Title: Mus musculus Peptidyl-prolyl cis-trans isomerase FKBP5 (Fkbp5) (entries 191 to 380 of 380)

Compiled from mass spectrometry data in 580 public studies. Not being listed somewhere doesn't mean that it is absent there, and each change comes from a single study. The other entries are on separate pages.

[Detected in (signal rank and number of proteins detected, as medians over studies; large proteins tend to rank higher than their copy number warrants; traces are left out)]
  jejunum [no. 2100 of 5400 (3 studies, 1000 to 2900)]
  aorta [no. 1900 of 4800 (1 study)]
  primary hepatocytes [no. 2000 of 4900 (2 studies, 1600 to 2300)]
  pre-B cells [no. 1600 of 3000 (2 studies, 1400 to 1700)]
  distal colon [no. 2200 of 6000 (1 study)]
  cerebral cortex [no. 2200 of 5800 (6 studies, 1200 to 3300)]
  retina [no. 1900 of 4600 (8 studies, middle half 1700 to 2100)]
  pancreatic epithelial cells [no. 2100 of 5400 (1 study)]
  activated T cells [no. 1400 of 2300 (1 study)]
  lung [no. 2300 of 6300 (14 studies, middle half 2000 to 2500)]
  bone marrow-derived dendritic cells [no. 1600 of 2900 (2 studies, 1500 to 1600)]
  dorsal root ganglion macrophages [no. 1300 of 1900 (1 study)]
  embryonic cerebral cortex [no. 2300 of 6200 (2 studies, 2100 to 2500)]
  spinal cord [no. 2200 of 5300 (2 studies, 720 to 3600)]
  right atrium [no. 2200 of 5500 (2 studies, 1900 to 2600)]
  oocytes [no. 1800 of 3700 (3 studies, 1200 to 2100)]
  tail tendon [no. 1500 of 2300 (1 study)]
  left atrium [no. 2200 of 5300 (2 studies, 1900 to 2500)]
  sciatic nerve [no. 2400 of 6400 (5 studies, 1300 to 3100)]
  bone marrow-derived dendritic cells (Mus musculus with Murine coronavirus) [no. 1500 of 2600 (1 study)]
  round spermatids [no. 2400 of 6100 (2 studies, 2300 to 2500)]
  ileum [no. 2400 of 6100 (1 study)]
  dentate gyrus [no. 1900 of 3800 (2 studies, 1700 to 2100)]
  rectus femoris muscle [no. 1600 of 2700 (1 study)]
  cardiac outflow tract [no. 2500 of 6200 (1 study)]
  colon epithelium (Mus musculus with Citrobacter rodentium) [no. 2500 of 6300 (1 study)]
  splenic red pulp macrophages [no. 2500 of 6400 (1 study)]
  preosteoclasts [no. 2400 of 5600 (1 study)]
  forearm bone [no. 2600 of 6400 (1 study)]
  Hoxb8-derived macrophages [no. 2300 of 5100 (2 studies, 2200 to 2500)]
  tendon [no. 2000 of 3600 (1 study)]
  hippocampal CA pyramidal cell layer [no. 2000 of 3800 (1 study)]
  skin [no. 2400 of 5400 (2 studies, 1400 to 3400)]
  brain [no. 2600 of 6000 (24 studies, middle half 2100 to 3300)]
  prefrontal cortex [no. 2700 of 6200 (3 studies, 2500 to 2700)]
  lens [no. 1900 of 3100 (2 studies, 1800 to 2000)]
  cortical cultures (Mus musculus with Human alphaherpesvirus 1) [no. 2200 of 4100 (1 study)]
  skeletal muscle [no. 2100 of 3800 (8 studies, middle half 1900 to 2900)]
  striatum [no. 2800 of 6700 (4 studies, 1600 to 4600)]
  podocytes [no. 2600 of 5500 (2 studies, 1700 to 3400)]
  femur [no. 2700 of 6200 (1 study)]
  gastrocnemius muscle [no. 2400 of 4700 (2 studies, 2200 to 2600)]
  C2C12 myotubes [no. 2600 of 5400 (2 studies, 2300 to 2800)]
  pelvis [no. 2800 of 6100 (1 study)]
  gonadal white adipocytes [no. 3100 of 7600 (1 study)]
  small cell lung cancer cells [no. 2800 of 5700 (1 study)]
  heart [no. 2500 of 4700 (13 studies, middle half 2200 to 3000)]
  mast cells [no. 3000 of 6600 (1 study)]
  hypothalamus [no. 2900 of 6300 (5 studies, 1900 to 4000)]
  KP-1 cells [no. 2200 of 3600 (1 study)]
  right ventricle [no. 2600 of 4900 (2 studies, 2400 to 2800)]
  fetal liver HSPCs [no. 2400 of 3800 (1 study)]
  kidney medullary cells [no. 2500 of 4200 (1 study)]
  muscle-tendon junction [no. 2300 of 3400 (1 study)]
  LM3 cells [no. 2900 of 5800 (1 study)]
  primary neurons [no. 3700 of 9200 (1 study)]
  hippocampal neurons [no. 3300 of 7300 (2 studies, 2700 to 4000)]
  soleus muscle [no. 2800 of 5000 (3 studies, 2000 to 3500)]
  brown adipose tissue [no. 2800 of 5300 (6 studies, 1200 to 4000)]
  cortical cultures [no. 2500 of 4200 (1 study)]
  adipose tissue [no. 3200 of 6500 (1 study)]
  small intestine epithelium [no. 2600 of 4200 (2 studies, 2200 to 2900)]
  primary myoblasts [no. 2800 of 5000 (2 studies, 2600 to 3000)]
  left ventricle [no. 2800 of 4900 (3 studies, 2400 to 3600)]
  back skin [no. 2500 of 3600 (1 study)]
  cardiomyocytes [no. 3200 of 5800 (2 studies, 2800 to 3600)]
  submandibular gland [no. 2600 of 3900 (1 study)]
  sublingual gland [no. 2700 of 3900 (1 study)]
  cerebellum [no. 3100 of 5100 (2 studies, 1500 to 4700)]
  bEnd.3 cells [no. 3200 of 5300 (2 studies, 3000 to 3400)]
  nucleus accumbens [no. 3300 of 5400 (1 study)]
  cultured hippocampal neurons [no. 3000 of 4400 (1 study)]
  brain endothelial cells [no. 3700 of 5500 (3 studies, 1500 to 4800)]
  astrocytes [no. 4000 of 6200 (1 study)]

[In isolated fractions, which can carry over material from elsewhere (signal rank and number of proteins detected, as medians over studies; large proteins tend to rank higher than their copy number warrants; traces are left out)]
  brain endothelial cells, culture medium [no. 64 of 2000 (1 study)]
  bone marrow, cytoplasm [no. 420 of 7300 (1 study)]
  liver, extracellular matrix [no. 440 of 2800 (1 study)]
  embryonic stem cells, chromatin [no. 520 of 3500 (3 studies, 430 to 1200)]
  brain microvessels, microvascular fragments [no. 990 of 9100 (1 study)]
  dermal microvascular endothelial cells, extracellular vesicles [no. 630 of 3300 (1 study)]
  heart left ventricle, soluble fraction [no. 880 of 5500 (1 study)]
  hippocampus, cytosol [no. 1100 of 7800 (1 study)]
  mesothelial cells, cytosol [no. 780 of 4200 (1 study)]
  bone marrow, membranes [no. 1200 of 8500 (1 study)]
  early differentiated embryonic stem cells, chromatin [no. 820 of 4200 (1 study)]
  stem cells, chromatin [no. 890 of 4600 (1 study)]
  epiblast stem cells, chromatin [no. 840 of 4000 (1 study)]
  bone marrow neutrophils, neutrophil extracellular traps [no. 910 of 4600 (1 study)]
  small intestinal epithelial cells, cytosol [no. 970 of 4900 (1 study)]
  hepatic stellate cells, cytosol [no. 780 of 3100 (1 study)]
  MH-S cells, extracellular vesicles [no. 1000 of 4300 (1 study)]
  liver, post-nuclear supernatant [no. 1000 of 3800 (1 study)]
  cerebral cortex, cytosol [no. 1600 of 8200 (1 study)]
  bone marrow neutrophils, neutrophil extracellular traps (Mus musculus with SFTS virus) [no. 1200 of 4200 (1 study)]
  liver, cytoplasm [no. 1500 of 6600 (1 study)]
  C2C12 cells, cytoplasm [no. 2000 of 6900 (1 study)]

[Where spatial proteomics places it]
  cytoplasm [liver]

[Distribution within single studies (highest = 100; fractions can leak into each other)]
  mesangial cells 100, glomerular endothelial cells 53, podocytes 44
  kidney 100, liver 68, brain 46
  thymus 100, spleen 10, lung 3
  microglia 100, cultured microglia 40, BV-2 cells 16
  kidney 100, liver 65, brain 39
  kidney 100, gonadal adipose tissue 95, large intestine 90, small intestine 89, down to heart 40
  paw skin 100, dorsal root ganglion 21, sciatic nerve 15, dorsal spinal cord 9
  fractions of neural stem cells: cytosol 100, whole 52, nucleus 16
  fractions of 4T1 cells: small extracellular vesicles 100, large extracellular vesicles 68, blebbisomes 35, 2800 g pellet 27

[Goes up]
  5 uM corticosterone (24 h) vs medium control — mouse brain endothelial bEnd.3 cells — 4.4x (n=5)
  L-carnitine vs none, both under mTOR inhibitor for 2 days — single pre-implantation mouse embryos — 1.7x (n=5)
  dexamethasone vs untreated — bone marrow-derived macrophages of C57BL/6 mice differentiated in culture with CSF1 — 3.5x (n=3)
  LPS plus dexamethasone vs LPS alone (24 h) — bone marrow-derived macrophages differentiated in vitro with M-CSF from C57BL/6J mice — 11x (n=4)
  Pex2 knockout vs control — brainstem of 10-day-old mice — 1.7x (n=5)
  lysolecithin lesion at 7 dpi vs no injection — corpus callosum of mice — 1.6x (n=4)
  lysolecithin lesion at 14 dpi vs no injection — corpus callosum of mice — 1.6x (n=5)
  day 3 vs day 0 of reprogramming, wild-type — mouse embryonic fibroblasts and early iPSC colonies during reprogramming with Yamanaka factors — 2.1x (n=3)
  day 3 vs day 0 of reprogramming, CYLD-deficient — mouse embryonic fibroblasts and early iPSC colonies during reprogramming with Yamanaka factors — 2.5x (n=3)
  RDEB vs wild type, 3-4 weeks old — forepaws of mice — quantified only in RDEB 4 wk (n=3)
  cardiac-specific Cox10 knockout vs wild type — heart of young mice — 1.4x (n=5)
  ischemia/reperfusion (2 days) vs sham surgery — left ventricle of heart from 10-week-old male mice — 1.6x (n=2)
  4 weeks vs 1 week of age — kidney of C57BL/6J mice — 1.6x (n=10)
  sepsis-associated acute kidney injury vs sepsis without kidney injury, both 24 h after LPS — kidney of adult male C57BL/6 mice — 1.8x (n=6)
  Apc/Smad4 intestinal cancer cachexia vs wild-type littermates, females — liver of C57BL/6N-background mice — 1.4x (n=2)
  Apc/Smad4 intestinal cancer cachexia vs wild-type littermates, males — liver of C57BL/6N-background mice — 1.4x (n=2)
  SEKI melanoma xenograft cachexia vs tumour-free controls, females — liver of BALB/c nude mice — 1.4x (n=2)
  CCl4 vs olive oil control — liver of male C57BL/6 mice — 1.6x (n=3)
  HPRT1 DsiRNA lipid nanoparticles vs no lipid nanoparticles, wild type — liver of mice — 2.3x (n=3)
  C26 tumour-bearing cachexia vs PBS control, both vehicle-treated — liver of adult male CD2F1 mice — 2.5x (n=4)
  LPS vs saline control — lung of adult male C57BL/6 mice — 2x (n=3)
  LPS plus insulin vs saline control — lung of adult male C57BL/6 mice — 1.9x (n=3)
  bleomycin (21 days) vs PBS, in wild type — lung of adult C57BL/6J mice — 1.4x (n=3)
  4F mini-oocytes (day 21) vs in vivo fully grown oocytes — oocyte-like cells (mini-oocytes) induced in culture from mouse embryonic stem cells vs fully grown oocytes collected from ovaries of mice — 1.8x (n=3)
  8F mini-oocytes (day 21) vs in vivo fully grown oocytes — oocyte-like cells (mini-oocytes) induced in culture from mouse embryonic stem cells vs fully grown oocytes collected from ovaries of mice — 1.7x (n=3)
  RNF185 shRNA knockdown vs empty pLKO vector control — mouse prostate cancer MPC3 cells — 2.1x (n=3)
  24 h 2D culture of primary hepatocytes vs whole liver — primary hepatocytes isolated from liver of adult male C57BL/6NTac mice and 2D-cultured vs liver of adult male C57BL/6NTac mice — quantified only in Cultured 24 h (n=8)
  Pkp2 conditional knockout vs control — right ventricle of mice — 1.4x (n=5)
  high-fat diet, L-NAME and chronic hypoxia vs standard chow diet — right ventricle of adult mice — 1.6x (n=4)
  chronic hypoxia vs standard chow diet (normoxia) — right ventricle of adult mice — 1.7x (n=4)
  4 weeks vs 1 week of age — spleen of C57BL/6J mice — 1.6x (n=10)

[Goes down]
  low-quality vs standard-quality feeder layer, medium at 16 h — conditioned medium of lethally irradiated mouse 3T3-J2 fibroblast feeder cells — 7.8x (n=3)
  trametinib plus nintedanib (3 days) vs untreated — secreted proteins in concentrated culture supernatant of mouse 9091 pancreatic cancer cells — 6.7x (n=3)
  trametinib plus nintedanib (7 days) vs untreated — secreted proteins in concentrated culture supernatant of mouse 9091 pancreatic cancer cells — 6.7x (n=3)
  Compound 27 Elovl1 inhibitor (5 days) vs vehicle — cytoplasmic fraction of bone marrow cells from INR leukemic mice co-cultured with bone marrow endothelial cells — 1.5x (n=3)
  leukemia with heterozygous mutant IL7R vs control pro/pre-B cells — sorted CD45-intermediate B220-intermediate IgM-negative pro- and pre-B cell precursors from bone marrow of mice — 1.6x (n=3)
  wild-type C. rodentium-attached cells (6 dpi) vs uninfected — EpCAM+ colonic epithelial cells sorted from distal colon of C57BL/6 mice — 1.5x (n=3)
  CRM12 C. rodentium-attached cells (6 dpi) vs uninfected — EpCAM+ colonic epithelial cells sorted from distal colon of C57BL/6 mice — 1.6x (n=3)
  Clpp knockout vs control, both with non-targeting siRNA — immortalized mouse embryonic fibroblasts — 1.5x (n=3)
  72 h vs 0 h — mouse embryonic stem cell-derived gastruloids — 1.8x (n=3)
  96 h vs 0 h — mouse embryonic stem cell-derived gastruloids — 1.7x (n=3)
  120 h vs 0 h — mouse embryonic stem cell-derived gastruloids — 1.6x (n=3)
  Slc33a1 knockout with empty vector vs Slc33a1 cDNA add-back — Slc33a1 knockout KPK mouse lung cancer cells — 1.7x (n=3)
  Slc6a6 (TauT) knockout vs wild type — Lin-negative leukemia stem cells sorted from spleens of leukemic mice — 1.6x (n=5)
  NPLC0393 vs no NPLC0393, both with CCl4 — liver of male C57BL/6 mice — 1.3x (n=3)
  hepatocyte GR knockout vs GFP control, fed at zeitgeber time 18 — liver of adult Nr3c1 fl/fl mice — 1.6x (n=6)
  fast food-mimicking diet vs low-fat diet, both at 22 °C for 24 weeks — liver of adult male mice — 1.6x (n=6)
  osmotic stress (sucrose 450 mosm/L, 24 h) vs control medium, both mock transfected — mouse embryonic fibroblast (MEF) cells — 1.6x (n=5)
  osmotic stress (sucrose 450 mosm/L, 24 h) vs control medium, both Bpgm knockdown — mouse embryonic fibroblast (MEF) cells — 1.6x (n=5)
  morula vs 8-cell embryo — mouse oocytes and preimplantation embryos — 1.5x (n=3)
  high-fat diet vs control diet — subcutaneous white adipose tissue of adult male C57BL/6 mice — 1.7x (n=6)
  high-fat diet in low responders vs control diet — subcutaneous white adipose tissue of adult male C57BL/6 mice — 1.7x (n=5)

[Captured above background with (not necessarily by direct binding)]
  wild-type bait pull-down vs control pull-down — affinity pull-downs from cultured mouse cells — quantified only in wild-type bait (n=3)
  anti-GR pull-down vs IgG pull-down, in wild-type cells — anti-GR ChIP pull-downs from mouse embryonic fibroblasts — quantified only in wild-type GR (n=3)
  ATG7(2) pull-down vs empty vector pull-down — anti-FLAG pull-downs from Atg7 knockout mouse embryonic fibroblasts — 19x (n=3)
  EdU pulse-chase (2 h) vs DMSO control with 2 h chase — streptavidin pull-downs of EdU-labelled DNA-bound proteins from murine polyomavirus-infected C57 mouse embryonic fibroblasts — 4.4x (n=5)
  TET1 pull-down from wild-type cells vs Tet1 knockout cells — anti-TET1 ChIP-MS pull-downs from mouse embryonic stem cells grown in serum plus LIF — quantified only in wild type (n=3)
  tagged Ago2 pull-down vs untagged control — anti-FLAG immunoprecipitates from mouse embryonic stem cells — quantified only in Ago2 bait (n=3)
  BirA*-ILK proximity labelling vs BirA* control — streptavidin pull-downs of biotinylated proteins from mouse im-PSC-C2 pancreatic fibroblasts — quantified only in ILK bait (n=3)
  GR ChIP vs IgG ChIP, low-fat diet — anti-GR chromatin pull-downs from liver of mice on a low-fat diet vs anti-IgG chromatin pull-downs from liver of mice on a low-fat diet — quantified only in LF GR (n=3)
  GR ChIP vs IgG ChIP, high-fat diet — anti-GR chromatin pull-downs from liver of mice on a high-fat diet vs anti-IgG chromatin pull-downs from liver of mice on a high-fat diet — quantified only in HF GR (n=3)
  Biotin-pd7SK pull-down vs scrambled Biotin-scr control — streptavidin pull-downs with biotinylated RNA oligonucleotides from lysate of mouse NSC-34 cells — 3.7x (n=3)
  Anxa1-Cre APEX2 pull-down vs Cre-negative control, Lrrk2 G2019S vehicle — streptavidin pull-downs of APEX2-biotinylated proteins from the substantia nigra pars compacta of adult mice with Anxa1-Cre-targeted dopamine neurons — 55x (n=3)

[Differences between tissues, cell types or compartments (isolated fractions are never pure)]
  GFP-positive interneurons vs GFP-negative cells, both from sham mice — Mus musculus — 4.6x lower (n=6)
  cTECs vs mTECs — Mus musculus — 1.3x higher (n=3)
  distal vs proximal colon epithelium — Mus musculus — 4x lower (n=4)
  dorsal spinal cord vs dorsal root ganglia — Mus musculus — 2.2x lower (n=6)
  hippocampus vs cerebral cortex — Mus musculus — 2.3x higher (n=16)
  kidney vs brain — Mus musculus — 2.2x higher (n=2)
  kidney vs brain — Mus musculus — 2.5x higher (n=2)
  left atrium vs left ventricle — heart tissue of mice — 1.6x higher (n=3)
  liver vs brain — Mus musculus — 1.5x higher (n=2)
  liver vs brain — Mus musculus — 1.7x higher (n=2)
  mesangial cells vs endothelial cells — Mus musculus — 1.8x higher (n=5)
  nucleus vs whole cell input — mouse neural stem cells — 3.2x lower (n=4)
  nucleus vs cytosol — mouse neural stem cells — 6.1x lower (n=4)
  pDC vs cDC1 — Mus musculus — 2.1x higher (n=4)
  preCFU-E vs preMegE, both wild type — Mus musculus — 1.6x lower (n=3)
  outer nuclear layer vs photoreceptor segments, in control mice — Mus musculus — 3.4x higher (n=6)
  TIS vs parental cell lysate — Mus musculus T-cell blasts — 3.6x lower (n=3)
  exosomes vs parental cell lysate — Mus musculus T-cell blasts — 5x lower (n=3)
  exosomes vs parental cell lysate — Mus musculus T-cell blasts — 1.7x lower (n=3)
  thymus vs spleen — Mus musculus — 9.1x higher (n=3)

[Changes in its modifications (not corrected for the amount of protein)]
  Y54 phosphotyrosine (Q64378): Fgfr2 lacking exon 18 vs full-length Fgfr2 — mouse NMuMG mammary epithelial cells stably expressing the indicated construct — 2.1x higher (n=3)